CHD5 Chromodomain-helicase-DNA-binding protein 5, Homo sapiens

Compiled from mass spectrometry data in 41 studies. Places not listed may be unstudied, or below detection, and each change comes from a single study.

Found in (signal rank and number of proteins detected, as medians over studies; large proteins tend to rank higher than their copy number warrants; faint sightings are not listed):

- hCMEC/D3 cells; no. 480 of 3200 (1 study)
- BE(2)-C cells; no. 770 of 7400 (1 study)
- MCF7-TR cells; no. 720 of 3100 (1 study)
- MAST109 cells; no. 1600 of 8700 (1 study)
- Mast97 cells; no. 1600 of 8700 (1 study)
- KCNR cells; no. 1700 of 8700 (1 study)
- SEM cells; no. 1600 of 8100 (1 study)
- medulloblastoma; no. 1600 of 7200 (1 study)
- SH-SY5Y cells; no. 1800 of 8100 (4 studies, 670 to 5300)
- spleen; no. 1300 of 3200 (1 study)
- T-ALL cells; no. 1100 of 2100 (1 study)
- colorectal cancer organoids; no. 2000 of 6400 (1 study)
- head and neck squamous cell carcinoma tumor; no. 2600 of 9200 (1 study)
- endometrium; no. 2000 of 4000 (1 study)
- bone marrow mesenchymal stromal cells; no. 2400 of 5800 (1 study)
- GAMG cells; no. 2900 of 7400 (1 study)
- OCI cells; no. 1900 of 2900 (1 study)
- mesenchymal stem cells; no. 3200 of 6300 (1 study)
- HFFF-TERT fibroblasts; no. 3400 of 7000 (1 study)
- HFFF-TERT fibroblasts (Homo sapiens with Vaccinia virus); no. 3500 of 7200 (1 study)
- THP-1 macrophages (Homo sapiens with Vaccinia virus); no. 3800 of 7200 (1 study)
- THP-1 macrophages; no. 3800 of 7100 (1 study)
- prefrontal cortex; no. 4200 of 8500 (1 study)
- MM.1S cells; no. 3400 of 5400 (1 study)
- dentate gyrus; no. 3200 of 4900 (1 study)
- PANC-1 cells; no. 4300 of 8200 (2 studies, 3000 to 5600)
- A549 cells; no. 4100 of 7300 (2 studies, 3300 to 4800)
- synovial fibroblasts; no. 3800 of 6000 (1 study)
- fibroblasts (Homo sapiens with Human betaherpesvirus 5); no. 4100 of 6900 (1 study)
- U-87 MG cells; no. 4300 of 7400 (1 study)
- MEG-01 cells; no. 4500 of 7400 (1 study)
- 1321N1 cells; no. 5600 of 11000 (1 study)
- DAOY cells; no. 4500 of 7000 (1 study)
- HFFF-TERT fibroblasts (Homo sapiens with Human betaherpesvirus 5); no. 4800 of 7800 (1 study)
- Huh7 cells; no. 6000 of 11000 (1 study)
- BT-549 cells; no. 5100 of 7500 (1 study)

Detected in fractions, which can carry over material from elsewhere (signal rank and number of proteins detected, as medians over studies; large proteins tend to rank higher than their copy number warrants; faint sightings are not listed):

- Man-13 embryonic stem cells, culture medium; no. 290 of 2300 (1 study)
- T47D cells, mitochondria; no. 460 of 2100 (1 study)

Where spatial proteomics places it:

- nucleus; NCI-H2009 cells, iNeurons, HCT116 cells

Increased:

- cortical organoids (IDMA medium) vs undifferentiated iPSCs, in 10-week cortical organoids differentiated from human induced pluripotent stem cells vs human induced pluripotent stem cells (UCLiOO017-A-1 line): quantified only in IDMA organoid (n=3)
- day 7 of neuronal differentiation vs undifferentiated iPSCs, in human KOLF2.1J iPSCs differentiated into neurons in culture: 6100x (n=5)
- day 21 of neuronal differentiation vs undifferentiated iPSCs, in human KOLF2.1J iPSCs differentiated into neurons in culture: 1300x (n=5)
- day 28 of neuronal differentiation vs undifferentiated iPSCs, in human KOLF2.1J iPSCs differentiated into neurons in culture: 2000x (n=5)
- day 90 vs day 60, in intact dorsal forebrain-enriched telencephalic organoids grown from human H9 embryonic stem cells: 1.5x (n=3)

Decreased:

- day 8 vs day 0 of neuronal differentiation, in H9 human embryonic stem cells differentiating into induced neurons by NGN2 induction: 1.6x (n=2)
- day 10 vs day 0 of neuronal differentiation, in H9 human embryonic stem cells differentiating into induced neurons by NGN2 induction: 1.4x (n=2)
- wild-type FLI1 overexpression vs empty vector, in human MEG-01 megakaryoblastic cells: 1.6x (n=4)
- RMC-7977 (168 h) vs DMSO, in human PANC-1 pancreatic cancer cells: 2.7x (n=3)

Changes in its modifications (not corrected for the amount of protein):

- S1233 phosphorylation (Q8TDI0): vvDD-IL2 vaccinia virus infection vs mock, in human PANC-1 pancreatic carcinoma cells: 1.9x lower (n=4)